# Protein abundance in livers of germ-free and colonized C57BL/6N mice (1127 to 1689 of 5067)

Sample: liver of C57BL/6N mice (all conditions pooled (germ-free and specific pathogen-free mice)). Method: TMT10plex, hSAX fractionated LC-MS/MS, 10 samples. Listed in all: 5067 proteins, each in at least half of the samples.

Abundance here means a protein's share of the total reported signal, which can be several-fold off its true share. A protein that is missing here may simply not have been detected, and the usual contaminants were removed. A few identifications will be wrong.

Gene	Description	Share (ppm)
Akap1	A-kinase anchor protein 1, mitochondrial	220
Sorbs2	Sorbin and SH3 domain-containing protein 2	220
Aadat	Kynurenine/alpha-aminoadipate aminotransferase, mitochondrial	220
Rps15a	Small ribosomal subunit protein uS8	220
Efhd2	EF-hand domain-containing protein D2	220
Pon1	Serum paraoxonase/arylesterase 1	220
Huwe1	E3 ubiquitin-protein ligase HUWE1	220
Cyp2c54	Cytochrome P450 2C54	220
Lasp1	LIM and SH3 domain protein 1	220
Ankfy1	Rabankyrin-5	220
Ndufs6	NADH dehydrogenase [ubiquinone] iron-sulfur protein 6, mitochondrial	220
Fbl	rRNA 2'-O-methyltransferase fibrillarin	220
Abcd2	Putative uncharacterized protein	220
C5	Complement C5	220
Ndufs4	NADH dehydrogenase [ubiquinone] iron-sulfur protein 4, mitochondrial	220
Prkar2a	cAMP-dependent protein kinase type II-alpha regulatory subunit	220
Akr1b1	Aldo-keto reductase family 1 member B1	220
Sfxn1	Sideroflexin-1	220
Dglucy	D-glutamate cyclase, mitochondrial	220
Erlin2	Erlin-2	220
Hint1	Adenosine 5'-monophosphoramidase HINT1	220
Fahd2a	Oxaloacetate tautomerase Fahd2a, mitochondrial	220
Ndufb10	NADH dehydrogenase [ubiquinone] 1 beta subcomplex subunit 10	220
Lpp	Lipoma-preferred partner homolog	220
Ckm	Creatine kinase M-type	220
Clec4f	C-type lectin domain family 4 member F	220
Napa	Alpha-soluble NSF attachment protein	220
Sf3b1	Splicing factor 3B subunit 1	220
Nmi	N-myc-interactor	220
Snrpa	U1 small nuclear ribonucleoprotein A	220
Hp	Haptoglobin	220
Rab2a	Ras-related protein Rab-2A	220
Inhca	Inhibitor of carbonic anhydrase	220
Rbmx	RNA-binding motif protein, X chromosome	220
Ttr	Transthyretin	220
Mpst	3-mercaptopyruvate sulfurtransferase	210
Nans	N-acetylneuraminate-9-phosphate synthase	210
Gstt2	Glutathione S-transferase theta-2	210
Tdo2	Tryptophan 2,3-dioxygenase	210
Scly	Selenocysteine lyase	210
Snrnp70	U1 small nuclear ribonucleoprotein 70 kDa	210
Mtap	S-methyl-5'-thioadenosine phosphorylase	210
Ndufb5	NADH dehydrogenase [ubiquinone] 1 beta subcomplex subunit 5, mitochondrial	210
Cacybp	Calcyclin-binding protein	210
Prxl2a	Peroxiredoxin-like 2A	210
Igtp	Immunity-related GTPase family M protein 3	210
Acot13	Acyl-coenzyme A thioesterase 13	210
Mycbp	c-Myc-binding protein	210
Stbd1	Starch-binding domain-containing protein 1	210
Hsd3b3/Hsd3b2/Hsd3b6	3 beta-hydroxysteroid dehydrogenase/Delta 5-->4-isomerase type 3	210
Anpep	Aminopeptidase N	210
Pdxdc1	Pyridoxal-dependent decarboxylase domain-containing protein 1	210
Bgn	Biglycan	210
Acnat1	Acyl-coenzyme A amino acid N-acyltransferase 1	210
Nploc4	Nuclear protein localization protein 4 homolog	210
Rps15	Small ribosomal subunit protein uS19	210
Idh3b	Isocitrate dehydrogenase 3 (NAD+) beta	210
Abcc6	ATP-binding cassette sub-family C member 6	210
Taok3	Serine/threonine-protein kinase TAO3	210
Eif3d	Eukaryotic translation initiation factor 3 subunit D	210
Mybbp1a	Myb-binding protein 1A	210
Shpk	Sedoheptulokinase	210
Sult1a1	Sulfotransferase 1A1	210
Xpo7	Exportin-7	210
Vps29	Vacuolar protein sorting-associated protein 29	210
Ndufs8	NADH dehydrogenase [ubiquinone] iron-sulfur protein 8, mitochondrial	210
Atxn2l	Ataxin-2-like protein	210
Itpr2	Inositol 1,4,5-trisphosphate-gated calcium channel ITPR2	210
Cops4	COP9 signalosome complex subunit 4	210
Hrg	Histidine-rich glycoprotein	210
Tmem214	Transmembrane protein 214	210
Sec16a	Protein transport protein Sec16A	210
Mmab	Corrinoid adenosyltransferase MMAB	210
Lmf1	Lipase maturation factor 1	210
Tbcel	Tubulin-specific chaperone cofactor E-like protein	200
Psma4	Proteasome subunit alpha type-4	200
Nop56	Nucleolar protein 56	200
Retsat	All-trans-retinol 13,14-reductase	200
Ap1g1	AP-1 complex subunit gamma-1	200
Naglu	Alpha-N-acetylglucosaminidase	200
Rdh11	Retinol dehydrogenase 11	200
Atp5me	ATP synthase F(0) complex subunit e, mitochondrial	200
Etf1	Eukaryotic peptide chain release factor subunit 1	200
Sh3bgrl	Adapter Sh3bgrl	200
Ccdc93	Coiled-coil domain-containing protein 93	200
Htatsf1	17S U2 SnRNP complex component HTATSF1	200
Parva	Alpha-parvin	200
Syap1	Synapse-associated protein 1	200
Ddx21	Nucleolar RNA helicase 2	200
Macrod1	ADP-ribose glycohydrolase MACROD1	200
Hspa1a/Hspa1b	Heat shock 70 kDa protein 1A	200
Apoh	Beta-2-glycoprotein 1	200
Ppp1r12a	Protein phosphatase 1 regulatory subunit 12A	200
Usp4	Ubiquitin carboxyl-terminal hydrolase 4	200
Ank1	Ankyrin-1	200
Cul2	Cullin-2	200
Ppif	Peptidyl-prolyl cis-trans isomerase F, mitochondrial	200
Tcea1	Transcription elongation factor A protein 1	200
Nars1	Asparagine--tRNA ligase, cytoplasmic	200
Ubap2l	Ubiquitin-associated protein 2-like	200
Nrdc	Nardilysin	200
Sult2a8	Sulfotransferase 2A8	200
Nln	Neurolysin, mitochondrial	200
Acy1	Aminoacylase-1	200
Cnn3	Calponin-3	200
Afm	Afamin	200
Atp13a1	Endoplasmic reticulum transmembrane helix translocase	200
Safb	Scaffold attachment factor B1	200
Coro1b	Coronin-1B	200
Ythdf3	YTH domain-containing family protein 3	200
Pdxk	Pyridoxal kinase	200
Krt19	Keratin, type I cytoskeletal 19	200
Rtn4	Reticulon-4	200
Usp14	Ubiquitin carboxyl-terminal hydrolase 14	200
Pdcd4	Programmed cell death protein 4	200
Alcam	CD166 antigen	200
Isoc2a	Isochorismatase domain-containing protein 2A	200
Adsl	Adenylosuccinate lyase	200
Dnm2	Dynamin-2	200
Sar1b	Small COPII coat GTPase SAR1B	200
Rps7	Small ribosomal subunit protein eS7	200
Rsu1	Ras suppressor protein 1	200
Tbca	Tubulin-specific chaperone A	200
Snrpd2	Small nuclear ribonucleoprotein Sm D2	200
Tns1	Tensin-1	200
Hpgd	15-hydroxyprostaglandin dehydrogenase [NAD(+)]	200
Pdlim1	PDZ and LIM domain protein 1	200
Rpl37a	Large ribosomal subunit protein eL43	200
Son	Protein SON	200
Sec24c	SEC24 homolog C, COPII coat complex component	200
Lamc1	Laminin subunit gamma-1	200
Cul4a	Cullin-4A	200
Srrm2	Serine/arginine repetitive matrix protein 2	200
Auh	Methylglutaconyl-CoA hydratase, mitochondrial	190
Cd2ap	CD2-associated protein	190
Cyp2d22	Cytochrome P450 CYP2D22	190
Cgnl1	Cingulin-like protein 1	190
Chordc1	Cysteine and histidine-rich domain-containing protein 1	190
Eif3g	Eukaryotic translation initiation factor 3 subunit G	190
Eif3e	Eukaryotic translation initiation factor 3 subunit E	190
Alyref	THO complex subunit 4	190
Clu	Clusterin	190
Dnpep	Aspartyl aminopeptidase	190
Pon3	Serum paraoxonase/lactonase 3	190
Grn	Progranulin	190
Csrp1	Cysteine and glycine-rich protein 1	190
Pkp2	Plakophilin-2	190
Arf1/Arf3	ADP-ribosylation factor 1	190
Nmt1	Glycylpeptide N-tetradecanoyltransferase 1	190
Efl1	Elongation factor-like GTPase 1	190
Pgm2	Phosphopentomutase	190
Ighm	Immunoglobulin heavy constant mu	190
S100a13	Protein S100-A13	190
Ap2a1	AP-2 complex subunit alpha-1	190
Cfl2	Cofilin-2	190
Pitpna	Phosphatidylinositol transfer protein alpha isoform	190
Sepsecs	O-phosphoseryl-tRNA(Sec) selenium transferase	190
Akr1c19	Aldo-keto reductase family 1, member C19	190
Psmd7	26S proteasome non-ATPase regulatory subunit 7	190
Sfxn2	Sideroflexin-2	190
Hnrnpab	Heterogeneous nuclear ribonucleoprotein A/B	190
Ces3b	Carboxylesterase 3B	190
Flii	Protein flightless-1 homolog	190
Cul1	Cullin-1	190
Tmsb4x/Tmsb10	Thymosin beta-4	190
Dek	Protein DEK	190
Ndufs3	NADH dehydrogenase [ubiquinone] iron-sulfur protein 3, mitochondrial	190
Nsdhl	Sterol-4-alpha-carboxylate 3-dehydrogenase, decarboxylating	190
Spcs2	Signal peptidase complex subunit 2	190
Akr1b10	MCG142264, isoform CRA_a	190
Coq9	Ubiquinone biosynthesis protein COQ9, mitochondrial	190
Septin11	Septin-11	190
Cul5	Cullin-5	190
Clmn	Calmin	190
Thnsl2	Threonine synthase-like 2	190
Pcbd1	Pterin-4-alpha-carbinolamine dehydratase	190
Pcbp2	Poly(rC)-binding protein 2	190
Sugt1	Protein SGT1 homolog	190
Serpinf2	Alpha-2-antiplasmin	190
Sarnp	SAP domain-containing ribonucleoprotein	190
Pgm3	Phosphoacetylglucosamine mutase	190
Ank3	Ankyrin-3	190
Eif4a3	Eukaryotic initiation factor 4A-III	180
Tuba4a	Tubulin alpha-4A chain	180
Puf60	Poly(U)-binding-splicing factor PUF60	180
Rpl9	Large ribosomal subunit protein uL6	180
Ttc39c	Tetratricopeptide repeat protein 39C	180
Pds5b	Sister chromatid cohesion protein PDS5 homolog B	180
Rps14	Small ribosomal subunit protein uS11	180
Serpinh1	Serpin H1	180
Sdf4	45 kDa calcium-binding protein	180
Ezr	Ezrin	180
Map2k1	Dual specificity mitogen-activated protein kinase kinase 1	180
Apmap	Adipocyte plasma membrane-associated protein	180
Usp15	Ubiquitin carboxyl-terminal hydrolase 15	180
Fkbp8	Peptidyl-prolyl cis-trans isomerase FKBP8	180
Mov10	Putative helicase MOV-10	180
Gdi1	Rab GDP dissociation inhibitor alpha	180
Coq6	Ubiquinone biosynthesis monooxygenase COQ6, mitochondrial	180
Glg1	Golgi apparatus protein 1	180
Ctsh	Pro-cathepsin H	180
Stau1	Double-stranded RNA-binding protein Staufen homolog 1	180
Ces2c	Acylcarnitine hydrolase	180
Ptbp1	Polypyrimidine tract-binding protein 1	180
Ruvbl2	RuvB-like 2	180
Ddx19a	ATP-dependent RNA helicase DDX19A	180
Aspg	60 kDa lysophospholipase	180
Hgs	Hepatocyte growth factor-regulated tyrosine kinase substrate	180
Baiap2	BAR/IMD domain-containing adapter protein 2	180
Als2	Alsin	180
Itih1	Inter-alpha-trypsin inhibitor heavy chain H1	180
Elovl2	Very long chain fatty acid elongase 2	180
Osbp	Oxysterol-binding protein 1	180
Nudt19	Acyl-coenzyme A diphosphatase NUDT19	180
Coa7	Cytochrome c oxidase assembly factor 7	180
Faf2	FAS-associated factor 2	180
Dcn	Decorin	180
Anxa11	Annexin A11	180
Luc7l2	Putative RNA-binding protein Luc7-like 2	180
Cdh2	Cadherin-2	180
Pafah1b1	Platelet-activating factor acetylhydrolase IB subunit beta	180
Gars1	Glycine--tRNA ligase	180
C1qbp	Complement component 1 Q subcomponent-binding protein, mitochondrial	180
Mri1	Methylthioribose-1-phosphate isomerase	180
Lum	Lumican	180
Fdxr	NADPH:adrenodoxin oxidoreductase, mitochondrial	180
Zc3hav1	Zinc finger CCCH-type antiviral protein 1	180
Ndufa13	NADH dehydrogenase [ubiquinone] 1 alpha subcomplex subunit 13	180
Usp7	Ubiquitin carboxyl-terminal hydrolase 7	180
Ndufa6	NADH dehydrogenase [ubiquinone] 1 alpha subcomplex subunit 6	180
Pnpo	Pyridoxine-5'-phosphate oxidase	180
Vps4b	Vacuolar protein sorting-associated protein 4B	180
Npepl1	Probable aminopeptidase NPEPL1	180
Nipsnap3b	Protein NipSnap homolog 3B	180
Anxa3	Annexin A3	180
Dhrs7	Dehydrogenase/reductase SDR family member 7	180
Dhrs11	Dehydrogenase/reductase SDR family member 11	170
Glrx3	Glutaredoxin-3	170
Plin3	Perilipin-3	170
Ociad1	OCIA domain-containing protein 1	170
Impa1	Inositol monophosphatase 1	170
Ifi35	Interferon-induced 35 kDa protein homolog	170
Prrc2c	Protein PRRC2C	170
Arpc1b	Actin-related protein 2/3 complex subunit 1B	170
Jup	Junction plakoglobin	170
Copg2	Coatomer subunit gamma-2	170
Tmod3	Tropomodulin-3	170
Agpat3	1-acyl-sn-glycerol-3-phosphate acyltransferase gamma	170
Cmas	N-acylneuraminate cytidylyltransferase	170
Cnpy2	Protein canopy homolog 2	170
Edf1	Endothelial differentiation-related factor 1	170
Pygb	Glycogen phosphorylase, brain form	170
Golga3	Golgin subfamily A member 3	170
Cab39	Calcium-binding protein 39	170
Faah	Fatty-acid amide hydrolase 1	170
Mrpl12	Large ribosomal subunit protein bL12m	170
Ndufv3	Putative uncharacterized protein	170
Slc22a1	Solute carrier family 22 member 1	170
Xpnpep1	Xaa-Pro aminopeptidase 1	170
Ighg1	Ig gamma-1 chain C region secreted form	170
Zc3h15	Zinc finger CCCH domain-containing protein 15	170
Mfn2	Mitofusin-2	170
Mat2a	S-adenosylmethionine synthase isoform type-2	170
Hsd3b5	NADPH-dependent 3-keto-steroid reductase Hsd3b5	170
Cers2	Ceramide synthase 2	170
Ppm1b	Protein phosphatase 1B	170
Fabp2	Fatty acid-binding protein, intestinal	170
Hnrnpa1	Heterogeneous nuclear ribonucleoprotein A1	170
Gnpda1	Glucosamine-6-phosphate deaminase 1	170
Cops3	COP9 signalosome complex subunit 3	170
Lrrfip1	Leucine-rich repeat flightless-interacting protein 1	170
Actc1/Acta2/Actg2	Actin, alpha cardiac muscle 1	170
Uqcrq	Cytochrome b-c1 complex subunit 8	170
Gnai3	Guanine nucleotide-binding protein G(i) subunit alpha-3	170
Slco2b1	Solute carrier organic anion transporter family member 2B1	170
Supt5h	Transcription elongation factor SPT5	170
Set	Protein SET	170
Synj2bp	Synaptojanin-2-binding protein	170
Sntb1	Beta-1-syntrophin	170
Cavin2	Caveolae-associated protein 2	170
Pctp	Phosphatidylcholine transfer protein	170
Usp10	Ubiquitin carboxyl-terminal hydrolase 10	170
Ppcs	Phosphopantothenate--cysteine ligase	170
Rbm14	RNA-binding protein 14	170
Apoc1	Apolipoprotein C-I	170
Tcerg1	Transcription elongation regulator 1	170
Hp1bp3	Heterochromatin protein 1-binding protein 3	170
Selenoo	Protein adenylyltransferase SelO, mitochondrial	170
Amy2a5	Pancreatic alpha-amylase 2a5	170
Golga4	Golgin subfamily A member 4	170
Abca8b	ABC-type organic anion transporter ABCA8B	170
Nat2	Arylamine N-acetyltransferase 2	170
H1-3	Histone H1.3	170
Pak2	Serine/threonine-protein kinase PAK 2	170
Txlna	Alpha-taxilin	170
Man2b1	Lysosomal alpha-mannosidase	170
Myh2	Myosin-2	170
Prelp	Prolargin	160
Capn2	Calpain-2 catalytic subunit	160
Ecpas	Proteasome adapter and scaffold protein ECM29	160
Tymp	Thymidine phosphorylase	160
Gfpt1	Glutamine--fructose-6-phosphate aminotransferase [isomerizing] 1	160
Rabep1	Rab GTPase-binding effector protein 1	160
Cdk5rap3	CDK5 regulatory subunit-associated protein 3	160
Arfgef2	Brefeldin A-inhibited guanine nucleotide-exchange protein 2	160
Dlg1	Disks large homolog 1	160
Sec23ip	SEC23-interacting protein	160
Tmem30a	Cell cycle control protein 50A	160
Mrps5	Small ribosomal subunit protein uS5m	160
Ca1	Carbonic anhydrase 1	160
Lims1	LIM and senescent cell antigen-like-containing domain protein 1	160
Nup93	Nuclear pore complex protein Nup93	160
Hectd1	E3 ubiquitin-protein ligase HECTD1	160
Septin2	Septin-2	160
Coro7	Coronin-7	160
Snx6	Sorting nexin-6	160
Rbp4	Retinol-binding protein 4	160
Gna11	Guanine nucleotide-binding protein subunit alpha-11	160
Htatip2	Protein HTATIP2	160
Snx3	Sorting nexin-3	160
Bche	Cholinesterase	160
Nop58	Nucleolar protein 58	160
Metap2	Methionine aminopeptidase 2	160
Pex5	Peroxisomal targeting signal 1 receptor	160
Pcbd2	Pterin-4-alpha-carbinolamine dehydratase 2	160
Gpam	Glycerol-3-phosphate acyltransferase 1, mitochondrial	160
Apex1	DNA repair nuclease/redox regulator APEX1	160
Cpne3	Copine-3	160
Afmid	Kynurenine formamidase	160
Nat8f1	N-acetyltransferase 8F1	160
Idi1	Isopentenyl-diphosphate Delta-isomerase 1	160
Asph	Aspartyl/asparaginyl beta-hydroxylase	160
Mlycd	Malonyl-CoA decarboxylase, mitochondrial	160
Coro1a	Coronin-1A	160
Rpl19	Large ribosomal subunit protein eL19	160
Cul3	Cullin-3	160
Eif3k	Eukaryotic translation initiation factor 3 subunit K	160
Arpc1a	Actin-related protein 2/3 complex subunit 1A	160
Lss	Lanosterol synthase	160
Xpo1	Exportin-1	160
Slc37a4	Protein Slc37a4	160
Sf1	Splicing factor 1	160
Clic1	Chloride intracellular channel protein 1	160
Rangap1	Ran GTPase-activating protein 1	160
Psmb2	Proteasome subunit beta type-2	160
Tnpo1	Transportin-1	160
Washc2	WASH complex subunit 2	160
Arhgdib	Rho GDP-dissociation inhibitor 2	160
Gripap1	GRIP1-associated protein 1	160
Tmed10	Transmembrane emp24 domain-containing protein 10	160
Mcee	Methylmalonyl-CoA epimerase, mitochondrial	160
Myo1d	Unconventional myosin-Id	160
Nolc1	Nucleolar and coiled-body phosphoprotein 1	160
Gtf2i	General transcription factor II-I	160
Slc22a26	Putative integral membrane transport protein	160
Stxbp3	Syntaxin-binding protein 3	160
Sri	Sorcin	160
Cyp4a10	Cytochrome P450 4A10	160
Chmp4b	Charged multivesicular body protein 4b	160
Chp1	Calcineurin B homologous protein 1	160
Sf3a3	Splicing factor 3A subunit 3	160
Nags	N-acetylglutamate synthase, mitochondrial	160
Atp5f1d	ATP synthase F(1) complex subunit delta, mitochondrial	160
Prkaca	cAMP-dependent protein kinase catalytic subunit alpha	160
Ndufs7	NADH dehydrogenase [ubiquinone] iron-sulfur protein 7, mitochondrial	160
Adss1	Adenylosuccinate synthetase isozyme 1	160
Fxr1	RNA-binding protein FXR1	160
Hip1r	Huntingtin-interacting protein 1-related protein	160
Eif4e	Eukaryotic translation initiation factor 4E	160
Tor1aip1	Torsin-1A-interacting protein 1	160
Fam114a2	Protein FAM114A2	160
Pnn	Pinin	160
Irgm1	Immunity-related GTPase family M protein 1	160
Mmaa	Methylmalonic aciduria type A homolog, mitochondrial	160
Ldah	Lipid droplet-associated hydrolase	160
Phyhd1	Phytanoyl-CoA dioxygenase domain-containing protein 1	160
Pfkm	ATP-dependent 6-phosphofructokinase, muscle type	160
Gjb1	Gap junction beta-1 protein	160
Tat	Tyrosine aminotransferase	150
Ppp1ca	Serine/threonine-protein phosphatase PP1-alpha catalytic subunit	150
Spg7	Mitochondrial inner membrane m-AAA protease component paraplegin	150
Ggcx	Vitamin K-dependent gamma-carboxylase	150
Rmdn1	Regulator of microtubule dynamics protein 1	150
Agpat2	1-acyl-sn-glycerol-3-phosphate acyltransferase beta	150
Mtarc1	Mitochondrial amidoxime-reducing component 1	150
Cops2	COP9 signalosome complex subunit 2	150
Gnas	Guanine nucleotide-binding protein G(s) subunit alpha isoforms short	150
Ipo7	Importin-7	150
Vps36	Vacuolar protein-sorting-associated protein 36	150
Stab2	Stabilin-2	150
Ruvbl1	RuvB-like 1	150
Eps15l1	Epidermal growth factor receptor substrate 15-like 1	150
Pdk2	[Pyruvate dehydrogenase (acetyl-transferring)] kinase isozyme 2, mitochondrial	150
Eloc	Elongin-C	150
Fcgr2	Low affinity immunoglobulin gamma Fc region receptor II	150
Srsf2	Serine/arginine-rich splicing factor 2	150
Osbpl1a	Oxysterol-binding protein-related protein 1	150
Cfi	Complement factor I	150
Soat2	Sterol O-acyltransferase 2	150
Ca5a	Carbonic anhydrase 5A, mitochondrial	150
Hdhd3	Haloacid dehalogenase-like hydrolase domain-containing protein 3	150
Hao1	2-Hydroxyacid oxidase 1	150
Sap18	Histone deacetylase complex subunit SAP18	150
Mrps35	Small ribosomal subunit protein mS35	150
Atp6v1b2	V-type proton ATPase subunit B, brain isoform	150
Drg1	Developmentally-regulated GTP-binding protein 1	150
Ppp2ca	Serine/threonine-protein phosphatase 2A catalytic subunit alpha isoform	150
Naxe	NAD(P)H-hydrate epimerase	150
Acaa1b	3-ketoacyl-CoA thiolase B, peroxisomal	150
Hnrnpll	Heterogeneous nuclear ribonucleoprotein L-like	150
Ece1	Endothelin-converting enzyme 1	150
Pgls	6-phosphogluconolactonase	150
Ndufa8	NADH dehydrogenase [ubiquinone] 1 alpha subcomplex subunit 8	150
Tmpo	Lamina-associated polypeptide 2, isoforms alpha/zeta	150
Nub1	NEDD8 ultimate buster 1	150
Acsf3	Malonate--CoA ligase ACSF3, mitochondrial	150
Ppp1r7	Protein phosphatase 1 regulatory subunit 7	150
Ppm1g	Protein phosphatase 1G	150
Ppp6r3	Serine/threonine-protein phosphatase 6 regulatory subunit 3	150
Sart3	Spliceosome associated factor 3, U4/U6 recycling protein	150
Scrn3	Secernin-3	150
Acot7	Cytosolic acyl coenzyme A thioester hydrolase	150
Setx	Probable helicase senataxin	150
Umps	Uridine 5'-monophosphate synthase	150
G6pdx	Glucose-6-phosphate 1-dehydrogenase X	150
Abcb7	Iron-sulfur clusters transporter ABCB7, mitochondrial	150
Mrpl11	Large ribosomal subunit protein uL11m	150
Gale	UDP-glucose 4-epimerase	150
Gch1	GTP cyclohydrolase 1	150
Rabggta	Geranylgeranyl transferase type-2 subunit alpha	150
Arhgef12	Rho guanine nucleotide exchange factor 12	150
Supt16h	FACT complex subunit SPT16	150
H2az2/H2az1	Histone H2A.V	150
Hnrnpul1	Heterogeneous nuclear ribonucleoprotein U-like protein 1	150
F9	Coagulation factor IX	150
BC089597	cDNA sequence BC089597	150
Timm9	Mitochondrial import inner membrane translocase subunit Tim9	150
H1-4	Histone H1.4	150
Ilf3	Interleukin enhancer-binding factor 3	150
Afg2a	ATPase family gene 2 protein homolog A	150
Rdh9	RDH16 family member 1	150
Cdv3	Protein CDV3	150
Ssr1	Translocon-associated protein subunit alpha	150
Raly	RNA-binding protein Raly	150
Pex1	Peroxisomal ATPase PEX1	150
Prps2	Ribose-phosphate pyrophosphokinase 2	150
Ptprd	Receptor-type tyrosine-protein phosphatase delta	150
Apoc3	Apolipoprotein C-III	150
Atp6v1c1	V-type proton ATPase subunit C 1	150
Napg	Gamma-soluble NSF attachment protein	150
Ndufb8	NADH dehydrogenase [ubiquinone] 1 beta subcomplex subunit 8, mitochondrial	150
Gsta1	Glutathione S-transferase A1	150
Nckap1	Nck-associated protein 1	150
Srsf7	Serine/arginine-rich splicing factor 7	150
Pcnp	PEST proteolytic signal-containing nuclear protein	150
Abcf2	ATP-binding cassette sub-family F member 2	150
H1-5	Histone H1.5	150
Pacsin3	Protein kinase C and casein kinase II substrate protein 3	150
Psmb5	Proteasome subunit beta type-5	150
Fhl1	Four and a half LIM domains protein 1	150
Psmb8	Proteasome subunit beta type-8	150
Aldoc	Fructose-bisphosphate aldolase C	150
Uba2	SUMO-activating enzyme subunit 2	150
Ist1	IST1 homolog	140
Fubp1	Far upstream element-binding protein 1	140
Tbcb	Tubulin-folding cofactor B	140
Clcc1	Chloride channel CLIC-like protein 1	140
QNG1	Queuosine 5'-phosphate N-glycosylase/hydrolase	140
Scfd1	Sec1 family domain-containing protein 1	140
Svil	Supervillin	140
Hdhd2	Haloacid dehalogenase-like hydrolase domain-containing protein 2	140
Iscu	Iron-sulfur cluster assembly enzyme ISCU	140
Erh	Enhancer of rudimentary homolog	140
Stim1	Stromal interaction molecule 1	140
Mthfs	5-formyltetrahydrofolate cyclo-ligase	140
Ndufs5	NADH dehydrogenase [ubiquinone] iron-sulfur protein 5	140
Mbl2	Mannose-binding protein C	140
Rbp1	Retinol-binding protein 1	140
Ube3a	Ubiquitin-protein ligase E3A	140
Sec62	Translocation protein SEC62	140
Ckb	Creatine kinase B-type	140
Psmb6	Proteasome subunit beta type-6	140
Hbs1l	HBS1-like protein	140
Eif5a/Eif5a2	Eukaryotic translation initiation factor 5A-1	140
Picalm	Phosphatidylinositol-binding clathrin assembly protein	140
Gapvd1	GTPase-activating protein and VPS9 domain-containing protein 1	140
Ap3d1	AP-3 complex subunit delta-1	140
Cyp20a1	Cytochrome P450 20A1	140
Nxf1	Nuclear RNA export factor 1	140
Psmb4	Proteasome subunit beta type-4	140
Nedd4	E3 ubiquitin-protein ligase NEDD4	140
Dnajb12	DnaJ homolog subfamily B member 12	140
Uchl5	Ubiquitin carboxyl-terminal hydrolase isozyme L5	140
Pex14	Peroxisomal membrane protein PEX14	140
Atad1	Outer mitochondrial transmembrane helix translocase	140
Eftud2	116 kDa U5 small nuclear ribonucleoprotein component	140
Dnajc7	DnaJ homolog subfamily C member 7	140
Atp6v1e1	V-type proton ATPase subunit E 1	140
Ckap5	Cytoskeleton-associated protein 5	140
Ilf2	Interleukin enhancer-binding factor 2	140
Dag1	Dystroglycan 1	140
Gstm7	Gstm7 protein	140
Pi4ka	Phosphatidylinositol 4-kinase alpha	140
Echdc2	Enoyl-CoA hydratase domain-containing protein 2, mitochondrial	140
Rps5	Small ribosomal subunit protein uS7	140
Kif21a	Kinesin-like protein KIF21A	140
Naga	Alpha-N-acetylgalactosaminidase	140
Fkbp1a	Peptidyl-prolyl cis-trans isomerase FKBP1A	140
Csrp3	Cysteine and glycine-rich protein 3	140
Ogfr	Opioid growth factor receptor	140
Galt	Galactose-1-phosphate uridylyltransferase	140
Tbc1d15	TBC1 domain family member 15	140
Tagln	Transgelin	140
Rps21	Small ribosomal subunit protein eS21	140
Sec24d	Protein Sec24d	140
Serpinb1a	Leukocyte elastase inhibitor A	140
Stoml2	Stomatin-like protein 2, mitochondrial	140
Sdf2l1	Stromal cell-derived factor 2-like protein 1	140
Acot1	Acyl-coenzyme A thioesterase 1	140
Trim25	E3 ubiquitin/ISG15 ligase TRIM25	140
Uchl3/Uchl4	Ubiquitin carboxyl-terminal hydrolase isozyme L3	140
Rpl27a	Large ribosomal subunit protein uL15	140
Acmsd	2-amino-3-carboxymuconate-6-semialdehyde decarboxylase	140
Flot1	Flotillin-1	140
Isoc1	Isochorismatase domain-containing protein 1	140
Dync1li1	Cytoplasmic dynein 1 light intermediate chain 1	140
Atp2b1	Plasma membrane calcium-transporting ATPase 1	140
Ranbp1	Ran-specific GTPase-activating protein	140
Gaa	Lysosomal alpha-glucosidase	140
Nfia	Nuclear factor 1 A-type	140
Lypla1	Acyl-protein thioesterase 1	140
Cnot1	CCR4-NOT transcription complex subunit 1	140
Prmt1	Protein arginine N-methyltransferase 1	140
Timm8a1	Mitochondrial import inner membrane translocase subunit Tim8 A	140
Pfdn6	Prefoldin subunit 6	140
Cyp39a1	24-hydroxycholesterol 7-alpha-hydroxylase	140
Klkb1	Plasma kallikrein	140
Q5EBG8	Uncharacterized protein C1orf50 homolog	140
Ppp2r5a	Serine/threonine-protein phosphatase 2A 56 kDa regulatory subunit alpha isoform	140
Dera	Deoxyribose-phosphate aldolase	140
Cpne1	Copine-1	140
Wars1	Tryptophan--tRNA ligase, cytoplasmic	140
Pdk1	[Pyruvate dehydrogenase (acetyl-transferring)] kinase isozyme 1, mitochondrial	140
Rhog	Rho-related GTP-binding protein RhoG	140
Eif4h	Eukaryotic translation initiation factor 4H	140
Atl2	Atlastin-2	140
Dync1i2	Cytoplasmic dynein 1 intermediate chain 2	140
Gm4951	Interferon-gamma-inducible GTPase Ifgga2 protein	140
Tbc1d9b	TBC1 domain family member 9B	140
Cyp4a14	Cytochrome P450 4A14	140
Tpd52l2	Tumor protein D54	140
Adi1	Acireductone dioxygenase	130
Ak4	Adenylate kinase 4, mitochondrial	130
Rufy3	Protein RUFY3	130
Hdac1	Histone deacetylase 1	130
Pakap	PALM2-AKAP2 fusion protein	130
Pfkl	ATP-dependent 6-phosphofructokinase, liver type	130
Sec16b	Protein transport protein Sec16B	130
Enpp1	Ectonucleotide pyrophosphatase/phosphodiesterase family member 1	130
Sart1	U4/U6.U5 tri-snRNP-associated protein 1	130
Fubp3	Far upstream element (FUSE) binding protein 3	130
Tmed4	Transmembrane emp24 domain-containing protein 4	130
Ccdc124	Coiled-coil domain-containing protein 124	130